Bordetella pertussis folD1 Bifunctional protein FolD 1

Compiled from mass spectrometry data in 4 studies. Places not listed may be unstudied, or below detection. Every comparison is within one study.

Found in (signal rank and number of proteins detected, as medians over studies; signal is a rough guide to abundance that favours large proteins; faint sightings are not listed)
- cultured cells  #360 of 1500 (4 studies, 290 to 650)

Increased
- hfq deletion vs wild type, both in iron-depleted medium — Bordetella pertussis Tohama I cultured in Steiner-Scholte medium — quantified only in hfq mutant iron-depleted (n=4)
- iron-depleted vs iron-replete medium, hfq mutant — Bordetella pertussis Tohama I cultured in Steiner-Scholte medium — quantified only in hfq mutant iron-depleted (n=4)

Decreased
- hfq deletion vs wild type, both in iron-replete medium — Bordetella pertussis Tohama I cultured in Steiner-Scholte medium — quantified only in WT iron-replete (n=4)
- iron-depleted vs iron-replete medium, wild type — Bordetella pertussis Tohama I cultured in Steiner-Scholte medium — quantified only in WT iron-replete (n=4)